# TGM4 TGc domain-containing protein in Gallus gallus [A0A1D5P5P9]

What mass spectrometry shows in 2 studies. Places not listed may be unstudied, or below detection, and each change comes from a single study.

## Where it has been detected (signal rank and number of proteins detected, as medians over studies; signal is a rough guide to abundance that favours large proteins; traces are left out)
bursa of Fabricius (Gallus gallus with Reticuloendotheliosis virus): rank 170 of 5600 (1 study)

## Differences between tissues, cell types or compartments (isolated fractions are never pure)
migrasomes (collagen) vs cell body [Gallus gallus embryo cells]: 4.7x lower (n=3)
migrasomes (trypsin) vs cell body [Gallus gallus embryo cells]: 4.8x lower (n=2)